## LOC100306084 (Proteasome subunit beta), Glycine max [C6SXW4]

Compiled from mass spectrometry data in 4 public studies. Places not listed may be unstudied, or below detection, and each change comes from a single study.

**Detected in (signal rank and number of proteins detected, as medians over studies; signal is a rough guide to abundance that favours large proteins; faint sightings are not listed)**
* leaf  #670 of 7200 (1 study)
* alternative protein food  #750 of 4300 (1 study)
* seed  #1200 of 3500 (1 study)
* root  #3000 of 5500 (1 study)